Title: RFNR2 Ferredoxin--NADP reductase, root isozyme 2, chloroplastic in Arabidopsis thaliana [Q9S9P8]

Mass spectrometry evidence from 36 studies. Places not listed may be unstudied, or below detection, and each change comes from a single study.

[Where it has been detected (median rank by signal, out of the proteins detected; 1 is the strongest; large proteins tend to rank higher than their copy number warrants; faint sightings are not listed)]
  cell suspension culture; no. 760 of 4800 (1 study)
  root; no. 920 of 5700 (6 studies, 230 to 3000)
  seedling; no. 1100 of 4000 (15 studies, middle half 810 to 1400)
  cultured cells; no. 1200 of 3500 (3 studies, 750 to 1900)
  whole plant; no. 1700 of 4600 (5 studies, 1200 to 2400)
  mature pollen; no. 1600 of 3700 (1 study)
  shoot; no. 2100 of 6000 (3 studies, 1600 to 4000)
  leaf epidermis (Arabidopsis thaliana with Fusarium graminearum); no. 1800 of 3600 (1 study)
  rosette; no. 1600 of 2500 (1 study)
  seed; no. 4500 of 7800 (1 study)

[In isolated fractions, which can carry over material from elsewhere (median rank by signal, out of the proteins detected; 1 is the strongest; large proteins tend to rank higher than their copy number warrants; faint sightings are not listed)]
  cell suspension culture, soluble fraction; no. 390 of 6000 (1 study)
  hypocotyl, cytosol; no. 480 of 2900 (1 study)

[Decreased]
  phosphate vs phosphate-starved [Arabidopsis thaliana suspension cell cultures]: 1.5-fold (n=4)
  phosphite vs phosphate-starved [Arabidopsis thaliana suspension cell cultures]: 1.9-fold (n=4)
  snap33-1 mutant vs wild type [12-day-old Arabidopsis thaliana seedlings]: 2-fold (n=3)